**Metabolites identified by spectral matching in black pepper (Piper nigrum) fruit extract**

A methanolic extract of black pepper (Piper nigrum) fruit, one of 337 medicinal plants mostly listed in the Korean Pharmacopeia, was analysed by reversed-phase liquid chromatography with tandem mass spectrometry in positive ion mode. Compounds were named by matching their fragmentation spectra against reference libraries, so the list covers only molecules with a library spectrum and does not reflect how abundant each one is.

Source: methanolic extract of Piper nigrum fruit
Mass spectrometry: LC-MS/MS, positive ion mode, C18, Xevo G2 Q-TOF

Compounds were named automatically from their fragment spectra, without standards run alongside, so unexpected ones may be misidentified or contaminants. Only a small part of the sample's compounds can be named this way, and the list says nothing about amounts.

Feruloyltyramine
Piperine
Piperlonguminine
Pipernonaline
Piperolein B
Piperylin

Nearly every match is an alkamide, an unsaturated fatty or aromatic acid joined to an amine. Piperine, the compound behind pepper's pungency, appears alongside related amides built on piperidine, pyrrolidine or isobutylamine. Feruloyltyramine is a hydroxycinnamic acid amide, and because matching relies on fragment spectra alone, close isomers such as double-bond variants cannot be told apart.